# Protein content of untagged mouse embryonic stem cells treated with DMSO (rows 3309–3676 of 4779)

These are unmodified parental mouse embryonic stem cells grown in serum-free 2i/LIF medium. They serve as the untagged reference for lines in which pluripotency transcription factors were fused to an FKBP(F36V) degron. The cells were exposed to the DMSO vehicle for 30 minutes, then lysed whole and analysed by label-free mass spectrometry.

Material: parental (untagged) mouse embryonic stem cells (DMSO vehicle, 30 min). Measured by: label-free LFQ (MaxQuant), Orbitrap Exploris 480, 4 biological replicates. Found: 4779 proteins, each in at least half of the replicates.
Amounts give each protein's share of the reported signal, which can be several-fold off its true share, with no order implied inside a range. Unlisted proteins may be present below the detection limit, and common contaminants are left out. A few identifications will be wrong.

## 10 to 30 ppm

| gene | protein id | protein name |
| --- | --- | --- |
| Abcf3 | Q8K268 | ATP-binding cassette sub-family F member 3 |
| Abl2 | Q4JIM5 | Tyrosine-protein kinase ABL2 |
| Acad11 | Q80XL6 | Acyl-CoA dehydrogenase family member 11 |
| Acadsb | Q9DBL1 | Short/branched chain specific acyl-CoA dehydrogenase, mitochondrial |
| Acot13 | Q9CQR4 | Acyl-coenzyme A thioesterase 13 |
| Acox3 | Q9EPL9 | Peroxisomal acyl-coenzyme A oxidase 3 |
| Acss2 | Q9QXG4 | Acetyl-coenzyme A synthetase, cytoplasmic |
| Actr8 | Q8R2S9 | Actin-related protein 8 |
| Aen | Q9CZI9 | Apoptosis-enhancing nuclease |
| Afg3l1 | Q920A7 | Mitochondrial inner membrane m-AAA protease component AFG3L1 |
| Akap10 | O88845 | A-kinase anchor protein 10, mitochondrial |
| Akt2 | Q60823 | RAC-beta serine/threonine-protein kinase |
| Als2 | Q920R0 | Alsin |
| Ambra1 | A2AH22 | Activating molecule in BECN1-regulated autophagy protein 1 |
| Anapc1 | P53995 | Anaphase-promoting complex subunit 1 |
| Anapc4 | Q91W96 | Anaphase-promoting complex subunit 4 |
| Anapc5 | Q8BTZ4 | Anaphase-promoting complex subunit 5 |
| Anxa5 | P48036 | Annexin A5 |
| Ap3s1 | Q9DCR2 | AP-3 complex subunit sigma-1 |
| Aplp2 | Q06335 | Amyloid beta precursor like protein 2 |
| Araf | P04627 | Serine/threonine-protein kinase A-Raf |
| Arfgap3 | Q9D8S3 | ADP-ribosylation factor GTPase-activating protein 3 |
| Arhgap35 | Q91YM2 | Rho GTPase-activating protein 35 |
| Arhgef7 | Q9ES28 | Rho guanine nucleotide exchange factor 7 |
| Arid2 | E9Q7E2 | AT-rich interactive domain-containing protein 2 |
| Arl2 | Q9D0J4 | ADP-ribosylation factor-like protein 2 |
| Armc8 | Q9DBR3 | Armadillo repeat-containing protein 8 |
| As3mt | Q91WU5 | Arsenite methyltransferase |
| Asrgl1 | Q8C0M9 | Isoaspartyl peptidase/L-asparaginase |
| Ate1 | Q9Z2A5 | Arginyl-tRNA--protein transferase 1 |
| Atf2 | P16951 | Cyclic AMP-dependent transcription factor ATF-2 |
| Atf7ip | Q7TT18 | Activating transcription factor 7-interacting protein 1 |
| Atm | Q62388 | Serine-protein kinase ATM |
| Atp1b3 | P97370 | Sodium/potassium-transporting ATPase subunit beta-3 |
| Atxn3 | Q9CVD2 | Ataxin-3 |
| Aurka | P97477 | Aurora kinase A |
| Babam2 | Q8K3W0 | BRISC and BRCA1-A complex member 2 |
| Bard1 | O70445 | BRCA1-associated RING domain protein 1 |
| Bcap29 | Q61334 | B-cell receptor-associated protein 29 |
| Bclaf3 | A2AG58 | BCLAF1 and THRAP3 family member 3 |
| Bcs1l | Q9CZP5 | Mitochondrial chaperone BCS1 |
| Bet1l | O35153 | BET1-like protein |
| Bhmt | O35490 | Betaine--homocysteine S-methyltransferase 1 |
| Bicral | Q8CHH5 | BRD4-interacting chromatin-remodeling complex-associated protein-like |
| Blm | O88700 | RecQ-like DNA helicase BLM |
| Brca2 | P97929 | Breast cancer type 2 susceptibility protein homolog |
| Brd7 | O88665 | Bromodomain-containing protein 7 |
| Brd9 | Q3UQU0 | Bromodomain-containing protein 9 |
| Brwd1 | Q921C3 | Bromodomain and WD repeat-containing protein 1 |
| Bub1 | O08901 | Mitotic checkpoint serine/threonine-protein kinase BUB1 |
| Bud13 | Q8R149 | BUD13 homolog |
| Cadm4 | Q8R464 | Cell adhesion molecule 4 |
| Camsap3 | Q80VC9 | Calmodulin-regulated spectrin-associated protein 3 |
| Casp9 | Q8C3Q9 | Caspase-9 |
| Ccnb2 | P30276 | G2/mitotic-specific cyclin-B2 |
| Cd38 | P56528 | ADP-ribosyl cyclase/cyclic ADP-ribose hydrolase 1 |
| Cd81 | P35762 | CD81 antigen |
| Cdc6 | O89033 | Cell division control protein 6 homolog |
| Cdca7 | Q9D0M2 | Cell division cycle-associated protein 7 |
| Cdk5rap3 | Q99LM2 | CDK5 regulatory subunit-associated protein 3 |
| Cdkn2a | Q64364 | Tumor suppressor ARF |
| Cebpzos | Q8BTE5 | Protein CEBPZOS |
| Cenpp | Q9CZ92 | Centromere protein P |
| Cep131 | Q62036 | Centrosomal protein of 131 kDa |
| Cep170 | Q6A065 | Centrosomal protein of 170 kDa |
| Cep85 | Q8BMK0 | Centrosomal protein of 85 kDa |
| Cetn2 | Q9R1K9 | Centrin-2 |
| Cfap36 | Q8C6E0 | Cilia- and flagella-associated protein 36 |
| Chchd6 | Q91VN4 | MICOS complex subunit Mic25 |
| Chd8 | Q09XV5 | Chromodomain-helicase-DNA-binding protein 8 |
| Chek2 | Q9Z265 | Serine/threonine-protein kinase Chk2 |
| Chmp6 | P0C0A3 | Charged multivesicular body protein 6 |
| Ciao2b | Q9D187 | Cytosolic iron-sulfur assembly component 2B |
| Clp1 | Q99LI9 | Polyribonucleotide 5'-hydroxyl-kinase Clp1 |
| Cmc2 | Q8K199 | COX assembly mitochondrial protein 2 homolog |
| Cog1 | Q9Z160 | Conserved oligomeric Golgi complex subunit 1 |
| Cog7 | Q3UM29 | Conserved oligomeric Golgi complex subunit 7 |
| Col18a1 | P39061 | Collagen alpha-1(XVIII) chain |
| Commd2 | Q8BXC6 | COMM domain-containing protein 2 |
| Commd5 | Q8R395 | COMM domain-containing protein 5 |
| Coq7 | P97478 | NADPH-dependent 3-demethoxyubiquinone 3-hydroxylase, mitochondrial |
| Coro7 | Q9D2V7 | Coronin-7 |
| Cox15 | Q8BJ03 | Heme A synthase COX15 |
| Cox17 | P56394 | Cytochrome c oxidase copper chaperone |
| Cpt2 | P52825 | Carnitine O-palmitoyltransferase 2, mitochondrial |
| Crbn | Q8C7D2 | Protein cereblon |
| Creld1 | Q91XD7 | Protein disulfide isomerase Creld1 |
| Ctu1 | Q99J10 | Cytoplasmic tRNA 2-thiolation protein 1 |
| Ctu2 | Q3U308 | Cytoplasmic tRNA 2-thiolation protein 2 |
| Cuedc2 | Q9CXX9 | CUE domain-containing protein 2 |
| Cwc25 | Q9DBF7 | Pre-mRNA-splicing factor CWC25 homolog |
| Cwf19l2 | Q8BG79 | CWF19-like protein 2 |
| Cxadr | P97792 | Coxsackievirus and adenovirus receptor homolog |
| Cyp51a1 | Q8K0C4 | Lanosterol 14-alpha demethylase |
| Cyth2 | P63034 | Cytohesin-2 |
| Dck | P43346 | Deoxycytidine kinase |
| Dctn5 | Q9QZB9 | Dynactin subunit 5 |
| Def6 | Q8C2K1 | Differentially expressed in FDCP 6 |
| Dennd4c | A6H8H2 | DENN domain-containing protein 4C |
| Dffa | O54786 | DNA fragmentation factor subunit alpha |
| Dgcr8 | Q9EQM6 | Microprocessor complex subunit DGCR8 |
| Diaph2 | O70566 | Protein diaphanous homolog 2 |
| Dicer1 | Q8R418 | Endoribonuclease Dicer |
| Dis3l2 | Q8CI75 | DIS3-like exonuclease 2 |
| Dock7 | Q8R1A4 | Dedicator of cytokinesis protein 7 |
| Dpp9 | Q8BVG4 | Dipeptidyl peptidase 9 |
| Dppa2 | Q9CWH0 | Developmental pluripotency-associated protein 2 |
| Drosha | Q5HZJ0 | Ribonuclease 3 |
| E2f4 | Q8R0K9 | Transcription factor E2F4 |
| Ehhadh | Q9DBM2 | Peroxisomal bifunctional enzyme |
| Ehmt1 | Q5DW34 | Histone-lysine N-methyltransferase EHMT1 |
| Ehmt2 | Q9Z148 | Histone-lysine N-methyltransferase EHMT2 |
| Eif2ak2 | Q03963 | Interferon-induced, double-stranded RNA-activated protein kinase |
| Eipr1 | Q8K0G5 | EARP and GARP complex-interacting protein 1 |
| Ep300 | B2RWS6 | Histone acetyltransferase p300 |
| Erf | P70459 | ETS domain-containing transcription factor ERF |
| Ermp1 | Q3UVK0 | Endoplasmic reticulum metallopeptidase 1 |
| Esyt2 | Q3TZZ7 | Extended synaptotagmin-2 |
| Exo1 | Q9QZ11 | Exonuclease 1 |
| Exoc2 | Q9D4H1 | Exocyst complex component 2 |
| Exoc6b | A6H5Z3 | Exocyst complex component 6B |
| Fads1 | Q920L1 | Acyl-CoA (8-3)-desaturase |
| Faim | Q9WUD8 | Fas apoptotic inhibitory molecule 1 |
| Fam25a | Q8CF02 | Protein FAM25A |
| Fancd2 | Q80V62 | Fanconi anemia group D2 protein homolog |
| Fbxl19 | Q6PB97 | F-box/LRR-repeat protein 19 |
| Fbxl20 | Q9CZV8 | F-box/LRR-repeat protein 20 |
| Fbxo5 | Q7TSG3 | F-box only protein 5 |
| Fbxw11 | Q5SRY7 | F-box/WD repeat-containing protein 11 |
| Fkbp15 | Q6P9Q6 | FK506-binding protein 15 |
| Fnbp1l | Q8K012 | Formin-binding protein 1-like |
| Fto | Q8BGW1 | Alpha-ketoglutarate-dependent dioxygenase FTO |
| Gabpb1 | Q00420 | GA-binding protein subunit beta-1 |
| Gak | Q99KY4 | Cyclin-G-associated kinase |
| Galt | Q03249 | Galactose-1-phosphate uridylyltransferase |
| Gdf3 | Q07104 | Growth/differentiation factor 3 |
| Gfm2 | Q8R2Q4 | Ribosome-releasing factor 2, mitochondrial |
| Gga1 | Q8R0H9 | ADP-ribosylation factor-binding protein GGA1 |
| Gga3 | Q8BMI3 | ADP-ribosylation factor-binding protein GGA3 |
| Gigyf1 | Q99MR1 | GRB10-interacting GYF protein 1 |
| Gla | P51569 | Alpha-galactosidase A |
| Gle1 | Q8R322 | mRNA export factor GLE1 |
| Glipr2 | Q9CYL5 | Golgi-associated plant pathogenesis-related protein 1 |
| Golga3 | P55937 | Golgin subfamily A member 3 |
| Golph3 | Q9CRA5 | Golgi phosphoprotein 3 |
| Golph3l | Q8R088 | Golgi phosphoprotein 3-like |
| Gon4l | Q9DB00 | GON-4-like protein |
| Gosr1 | O88630 | Golgi SNAP receptor complex member 1 |
| Gpatch8 | A2A6A1 | G patch domain-containing protein 8 |
| Gpc4 | P51655 | Glypican-4 |
| Grb10 | Q60760 | Growth factor receptor-bound protein 10 |
| Gsk3a | Q2NL51 | Glycogen synthase kinase-3 alpha |
| Gtf2h2 | Q9JIB4 | General transcription factor IIH subunit 2 |
| Gtf3c4 | Q8BMQ2 | General transcription factor 3C polypeptide 4 |
| Haus4 | Q8BFT2 | HAUS augmin-like complex subunit 4 |
| Haus7 | Q8BKT8 | HAUS augmin-like complex subunit 7 |
| Hddc2 | Q3SXD3 | 5'-deoxynucleotidase HDDC2 |
| Hdhd2 | Q3UGR5 | Haloacid dehalogenase-like hydrolase domain-containing protein 2 |
| Hdhd5 | Q91WM2 | Haloacid dehalogenase-like hydrolase domain-containing 5 |
| Hgh1 | Q8C3I8 | Protein HGH1 homolog |
| Hikeshi | Q9DD02 | Protein Hikeshi |
| Hjurp | Q6PG16 | Holliday junction recognition protein |
| Hltf | Q6PCN7 | Helicase-like transcription factor |
| Hmces | Q8R1M0 | Abasic site processing protein HMCES |
| Hspa1a/Hspa1b | Q61696 | Heat shock 70 kDa protein 1A |
| Ice1 | E9Q286 | Little elongation complex subunit 1 |
| Ints14 | Q8R3P6 | Integrator complex subunit 14 |
| Ints5 | Q8CHT3 | Integrator complex subunit 5 |
| Iqcb1 | Q8BP00 | IQ calmodulin-binding motif-containing protein 1 |
| Irf2bp1 | Q8R3Y8 | Interferon regulatory factor 2-binding protein 1 |
| Itch | Q8C863 | E3 ubiquitin-protein ligase Itchy |
| Jakmip1 | Q8BVL9 | Janus kinase and microtubule-interacting protein 1 |
| Kbtbd8 | Q3UQV5 | Kelch repeat and BTB domain-containing protein 8 |
| Kdm2a | P59997 | Lysine-specific demethylase 2A |
| Kdm5c | P41230 | Lysine-specific demethylase 5C |
| Khdc3 | Q9CWU5 | KH domain-containing protein 3 |
| Klc4 | Q9DBS5 | Kinesin light chain 4 |
| Klf4 | Q60793 | Krueppel-like factor 4 |
| Klhdc4 | Q921I2 | Kelch domain-containing protein 4 |
| Kpna6 | O35345 | Importin subunit alpha-7 |
| Kti12 | Q9D1R2 | Protein KTI12 homolog |
| L3mbtl2 | P59178 | Lethal(3)malignant brain tumor-like protein 2 |
| Lemd3 | Q9WU40 | Inner nuclear membrane protein Man1 |
| Lrch4 | Q921G6 | Leucine-rich repeat and calponin homology domain-containing protein 4 |
| Lrrc34 | Q9DAM1 | Leucine-rich repeat-containing protein 34 |
| Lsm14b | Q8CGC4 | Protein LSM14 homolog B |
| Mafg | O54790 | Transcription factor MafG |
| Magt1 | Q9CQY5 | Dolichyl-diphosphooligosaccharide--protein glycosyltransferase subunit MAGT1 |
| Man1b1 | A2AJ15 | Endoplasmic reticulum mannosyl-oligosaccharide 1,2-alpha-mannosidase |
| Mapk7 | Q9WVS8 | Mitogen-activated protein kinase 7 |
| Mccc2 | Q3ULD5 | Methylcrotonoyl-CoA carboxylase beta chain, mitochondrial |
| Mcl1 | P97287 | Induced myeloid leukemia cell differentiation protein Mcl-1 homolog |
| Mdm4 | O35618 | Protein Mdm4 |
| Me1 | P06801 | NADP-dependent malic enzyme |
| Med14 | A2ABV5 | Mediator of RNA polymerase II transcription subunit 14 |
| Med15 | Q924H2 | Mediator of RNA polymerase II transcription subunit 15 |
| Men1 | O88559 | Menin |
| Mfn1 | Q811U4 | Mitofusin-1 |
| Mia2 | Q91ZV0 | Melanoma inhibitory activity protein 2 |
| Mindy1 | Q76LS9 | Ubiquitin carboxyl-terminal hydrolase MINDY-1 |
| Mllt10 | O54826 | Protein AF-10 |
| Mlst8 | Q9DCJ1 | Target of rapamycin complex subunit LST8 |
| Mogs | Q80UM7 | Mannosyl-oligosaccharide glucosidase |
| Morc2a | Q69ZX6 | ATPase MORC2A |
| Mrpl16 | Q99N93 | Large ribosomal subunit protein uL16m |
| Mrpl38 | Q8K2M0 | Large ribosomal subunit protein mL38 |
| Mrpl39 | Q9JKF7 | Large ribosomal subunit protein mL39 |
| Mrpl4 | Q9DCU6 | Large ribosomal subunit protein uL4m |
| Mrpl45 | Q9D0Q7 | Large ribosomal subunit protein mL45 |
| Mrpl49 | Q9CQ40 | Large ribosomal subunit protein mL49 |
| Mrps12 | O35680 | Small ribosomal subunit protein uS12m |
| Msmo1 | Q9CRA4 | Methylsterol monooxygenase 1 |
| Mtfr1l | Q9CWE0 | Mitochondrial fission regulator 1-like |
| Mtmr9 | Q9Z2D0 | Myotubularin-related protein 9 |
| Mtor | Q9JLN9 | Serine/threonine-protein kinase mTOR |
| Mtpap | Q9D0D3 | Poly(A) RNA polymerase, mitochondrial |
| Mycbp | Q9EQS3 | c-Myc-binding protein |
| Myo9b | Q9QY06 | Unconventional myosin-IXb |
| N4bp1 | Q6A037 | NEDD4-binding protein 1 |
| Nadk | P58058 | NAD kinase |
| Nadk2 | Q8C5H8 | NAD kinase 2, mitochondrial |
| Nbn | Q9R207 | Nibrin |
| Nck1 | Q99M51 | SH2/SH3 adapter protein Nck1 |
| Necap2 | Q9D1J1 | Adaptin ear-binding coat-associated protein 2 |
| Nelfcd | Q922L6 | Negative elongation factor D |
| Nfyc | P70353 | Nuclear transcription factor Y subunit gamma |
| Nol12 | Q8BG17 | Nucleolar protein 12 |
| Nr2c2ap | Q3TV70 | Nuclear receptor 2C2-associated protein |
| Ntmt1 | Q8R2U4 | N-terminal Xaa-Pro-Lys N-methyltransferase 1 |
| Nudt3 | Q9JI46 | Diphosphoinositol polyphosphate phosphohydrolase 1 |
| Nufip1 | Q9QXX8 | FMR1-interacting protein NUFIP1 |
| Numb | Q9QZS3 | Protein numb homolog |
| Nup43 | P59235 | Nucleoporin Nup43 |
| Odf2 | A3KGV1 | Outer dense fiber protein 2 |
| Orc6 | Q9WUJ8 | Origin recognition complex subunit 6 |
| Ormdl2 | Q9CQZ0 | ORM1-like protein 2 |
| Osbpl11 | Q8CI95 | Oxysterol-binding protein-related protein 11 |
| Padi2 | Q08642 | Protein-arginine deiminase type-2 |
| Pc | Q05920 | Pyruvate carboxylase, mitochondrial |
| Pcbp4 | P57724 | Poly(rC)-binding protein 4 |
| Pcgf2 | P23798 | Polycomb group RING finger protein 2 |
| Pdcd2 | P46718 | Programmed cell death protein 2 |
| Pef1 | Q8BFY6 | Peflin |
| Pex19 | Q8VCI5 | Peroxisomal biogenesis factor 19 |
| Pgap1 | Q3UUQ7 | GPI inositol-deacylase |
| Phf23 | Q8BSN5 | PHD finger protein 23 |
| Pi4kb | Q8BKC8 | Phosphatidylinositol 4-kinase beta |
| Pias2 | Q8C5D8 | E3 SUMO-protein ligase PIAS2 |
| Pias4 | Q9JM05 | E3 SUMO-protein ligase PIAS4 |
| Pip4k2b | Q80XI4 | Phosphatidylinositol 5-phosphate 4-kinase type-2 beta |
| Pithd1 | Q8BWR2 | PITH domain-containing protein 1 |
| Plekha2 | Q9ERS5 | Pleckstrin homology domain-containing family A member 2 |
| Plod3 | Q9R0E1 | Multifunctional procollagen lysine hydroxylase and glycosyltransferase LH3 |
| Poglut2 | Q9JHP7 | Protein O-glucosyltransferase 2 |
| Pphln1 | Q8K2H1 | Periphilin-1 |
| Ppp1r9b | Q6R891 | Neurabin-2 |
| Ppp2r5a | Q6PD03 | Serine/threonine-protein phosphatase 2A 56 kDa regulatory subunit alpha isoform |
| Ppp2r5e | Q61151 | Serine/threonine-protein phosphatase 2A 56 kDa regulatory subunit epsilon isoform |
| Ppt1 | O88531 | Palmitoyl-protein thioesterase 1 |
| Prorsd1 | Q9D820 | Prolyl-tRNA synthetase associated domain-containing protein 1 |
| Psmg3 | Q9CZH3 | Proteasome assembly chaperone 3 |
| Ptges2 | Q8BWM0 | Prostaglandin E synthase 2 |
| Pum2 | Q80U58 | Pumilio homolog 2 |
| Pxn | Q8VI36 | Paxillin |
| Q80WR5 | Q80WR5 | UPF0688 protein C1orf174 homolog |
| Q8R3Y5 | Q8R3Y5 | Uncharacterized protein C19orf47 homolog |
| Q91V76 | Q91V76 | Ester hydrolase C11orf54 homolog |
| Rab11fip5 | Q8R361 | Rab11 family-interacting protein 5 |
| Rab3gap1 | Q80UJ7 | Rab3 GTPase-activating protein catalytic subunit |
| Rabepk | Q8VCH5 | Rab9 effector protein with kelch motifs |
| Rabl2 | E9Q9D5 | Rab-like protein 2A |
| Ramac | Q9CQY2 | RNA guanine-N7 methyltransferase activating subunit |
| Ranbp10 | Q6VN19 | Ran-binding protein 10 |
| Rbm42 | Q91V81 | RNA-binding protein 42 |
| Rbm45 | Q8BHN5 | RNA-binding protein 45 |
| Rell1 | Q8K2J7 | RELT-like protein 1 |
| Resf1 | Q5DTW7 | Retroelement silencing factor 1 |
| Rhot1 | Q8BG51 | Mitochondrial Rho GTPase 1 |
| Riox2 | Q8CD15 | Ribosomal oxygenase 2 |
| Ripk3 | Q9QZL0 | Receptor-interacting serine/threonine-protein kinase 3 |
| Rnf20 | Q5DTM8 | E3 ubiquitin-protein ligase BRE1A |
| RO60 | O08848 | RNA-binding protein Ro60 |
| Rock1 | P70335 | Rho-associated protein kinase 1 |
| Rpia | P47968 | Ribose-5-phosphate isomerase |
| Rpp38 | Q80UU2 | Ribonuclease P protein subunit p38 |
| Rpusd2 | Q149F1 | Pseudouridylate synthase RPUSD2 |
| Rras | P10833 | Ras-related protein R-Ras |
| Rrp36 | Q3UFY0 | Ribosomal RNA processing protein 36 homolog |
| Rrp8 | Q9DB85 | Ribosomal RNA-processing protein 8 |
| Rwdd4 | Q9CPR1 | RWD domain-containing protein 4 |
| Selenos | Q9BCZ4 | Selenoprotein S |
| Sema4b | Q62179 | Semaphorin-4B |
| Setd1a | E9PYH6 | Histone-lysine N-methyltransferase SETD1A |
| Setd2 | E9Q5F9 | Histone-lysine N-methyltransferase SETD2 |
| Sigmar1 | O55242 | Sigma non-opioid intracellular receptor 1 |
| Sinhcaf | Q8C8M1 | SIN3-HDAC complex-associated factor |
| Sipa1l3 | G3X9J0 | Signal-induced proliferation-associated 1-like protein 3 |
| Ska3 | Q8C263 | SKA complex subunit 3 |
| Slc44a1 | Q6X893 | Choline transporter-like protein 1 |
| Slfn9 | B1ARD6 | Schlafen family member 9 |
| Slk | O54988 | STE20-like serine/threonine-protein kinase |
| Smim12 | Q78RX3 | Small integral membrane protein 12 |
| Smyd2 | Q8R5A0 | N-lysine methyltransferase SMYD2 |
| Snap47 | Q8R570 | Synaptosomal-associated protein 47 |
| Snx4 | Q91YJ2 | Sorting nexin-4 |
| Spice1 | Q8C804 | Spindle and centriole-associated protein 1 |
| Spindoc | Q05AH6 | Spindlin interactor and repressor of chromatin-binding protein |
| Spns1 | Q8R0G7 | Protein spinster homolog 1 |
| Spp1 | P10923 | Osteopontin |
| Stag2 | O35638 | Cohesin subunit SA-2 |
| Steep1 | Q8VDP2 | STING ER exit protein |
| Stk4 | Q9JI11 | Serine/threonine-protein kinase 4 |
| Stn1 | Q8K2X3 | CST complex subunit STN1 |
| Strn3 | Q9ERG2 | Striatin-3 |
| Stxbp3 | Q60770 | Syntaxin-binding protein 3 |
| Suds3 | Q8BR65 | Sin3 histone deacetylase corepressor complex component SDS3 |
| Sugp1 | Q8CH02 | SURP and G-patch domain-containing protein 1 |
| Syvn1 | Q9DBY1 | E3 ubiquitin-protein ligase synoviolin |
| Szt2 | A2A9C3 | KICSTOR complex protein SZT2 |
| Tanc1 | Q0VGY8 | Protein TANC1 |
| Taok1 | Q5F2E8 | Serine/threonine-protein kinase TAO1 |
| Tbc1d31 | Q6NXY1 | TBC1 domain family member 31 |
| Tbce | Q8CIV8 | Tubulin-specific chaperone E |
| Tbp/Tbpl2 | P29037 | TATA-box-binding protein |
| Tcf20 | Q9EPQ8 | Transcription factor 20 |
| Tcf7l1 | Q9Z1J1 | Transcription factor 7-like 1 |
| Tfap2c | Q61312 | Transcription factor AP-2 gamma |
| Ticrr | Q8BQ33 | Treslin |
| Tlk2 | O55047 | Serine/threonine-protein kinase tousled-like 2 |
| Tm9sf3 | Q9ET30 | Transmembrane 9 superfamily member 3 |
| Tma16 | Q9CR02 | Translation machinery-associated protein 16 |
| Tmed5 | Q9CXE7 | Transmembrane emp24 domain-containing protein 5 |
| Tmtc3 | Q8BRH0 | Protein O-mannosyl-transferase TMTC3 |
| Trappc12 | Q8K2L8 | Trafficking protein particle complex subunit 12 |
| Trappc13 | Q3TIR1 | Trafficking protein particle complex subunit 13 |
| Trappc2l | Q9JME7 | Trafficking protein particle complex subunit 2-like protein |
| Trappc5 | Q9CQA1 | Trafficking protein particle complex subunit 5 |
| Trim2 | Q9ESN6 | Tripartite motif-containing protein 2 |
| Trim27 | Q62158 | Zinc finger protein RFP |
| Trmt5 | Q9D0C4 | tRNA (guanine(37)-N(1))-methyltransferase |
| Tsc2 | Q61037 | Tuberin |
| Tsnax | Q9QZE7 | Translin-associated protein X |
| Ttc33 | Q9D6K7 | Tetratricopeptide repeat protein 33 |
| Ttk | P35761 | Dual specificity protein kinase TTK |
| Tuba3a | P05214 | Tubulin alpha-3 chain |
| Tubgcp2 | Q921G8 | Gamma-tubulin complex component 2 |
| Txnrd3 | Q99MD6 | Thioredoxin reductase 3 |
| Ube3c | Q80U95 | Ubiquitin-protein ligase E3C |
| Ubxn6 | Q99PL6 | UBX domain-containing protein 6 |
| Ulk1 | O70405 | Serine/threonine-protein kinase ULK1 |
| Usp47 | Q8BY87 | Ubiquitin carboxyl-terminal hydrolase 47 |
| Virma | A2AIV2 | Protein virilizer homolog |
| Vps26c | O35075 | Vacuolar protein sorting-associated protein 26C |
| Vps4a | Q8VEJ9 | Vacuolar protein sorting-associated protein 4A |
| Vti1b | O88384 | Vesicle transport through interaction with t-SNAREs homolog 1B |
| Washc5 | Q8C2E7 | WASH complex subunit 5 |
| Wdr11 | Q8K1X1 | WD repeat-containing protein 11 |
| Wdr45b | Q9CR39 | WD repeat domain phosphoinositide-interacting protein 3 |
| Wdr48 | Q8BH57 | WD repeat-containing protein 48 |
| Wdr6 | Q99ME2 | tRNA (34-2'-O)-methyltransferase regulator WDR6 |
| Wrnip1 | Q91XU0 | ATPase WRNIP1 |
| Yif1a | Q91XB7 | Protein YIF1A |
| Zcchc3 | Q8BPK2 | Zinc finger CCHC domain-containing protein 3 |
| Zdbf2 | Q5SS00 | DBF4-type zinc finger-containing protein 2 homolog |
| Zfp809 | G3X9G7 | Zinc finger protein 809 |
| Znf516 | Q7TSH3 | Zinc finger protein 516 |
| Znf830 | Q8R1N0 | Zinc finger protein 830 |
| Znhit6 | Q3UFB2 | Box C/D snoRNA protein 1 |